Heart lipids after eight weeks of endurance treadmill training in adult female F344 rats

Six-month-old female Fischer 344 rats were trained on a treadmill five days a week for eight weeks. The programme rose progressively to 50 minutes per session at about 70% of maximal oxygen uptake. Sedentary controls of the same cohort and age were placed on a stationary treadmill on the same schedule. Heart lipids were measured by reversed-phase LC-MS in positive ion mode.

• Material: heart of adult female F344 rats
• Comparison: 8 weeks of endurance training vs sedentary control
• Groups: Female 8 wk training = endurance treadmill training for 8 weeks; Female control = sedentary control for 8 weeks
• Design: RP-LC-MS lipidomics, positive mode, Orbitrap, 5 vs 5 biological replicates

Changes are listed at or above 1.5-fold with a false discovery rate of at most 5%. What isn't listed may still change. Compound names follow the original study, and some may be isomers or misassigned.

Of 374 compounds tested, none was higher and 1 lower in “Female 8 wk training” than in “Female control”.

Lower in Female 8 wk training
Molecule,Fold change,Replicates agreeing,q
CE 22:6,1.7x,5/5,0.04

One lipid passes the test: the docosahexaenoyl cholesteryl ester CE 22:6 is lower in trained hearts. This ester is also lower in males than in females. Cholesteryl esters in tissue partly come from lipoproteins in retained blood.